## Sus scrofa OVGP1, Oviduct-specific glycoprotein

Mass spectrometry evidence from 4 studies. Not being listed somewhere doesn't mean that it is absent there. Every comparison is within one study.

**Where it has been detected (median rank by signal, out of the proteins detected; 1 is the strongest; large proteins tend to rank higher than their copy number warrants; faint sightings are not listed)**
  pancreas  #75 of 6900 (1 study)
  ileal contents  #100 of 270 (1 study)
  blood plasma  #470 of 1000 (1 study)

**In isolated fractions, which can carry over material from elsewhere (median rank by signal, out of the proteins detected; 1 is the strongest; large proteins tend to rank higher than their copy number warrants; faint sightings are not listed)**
  oviductal fluid, extracellular vesicles  #7 of 180 (1 study)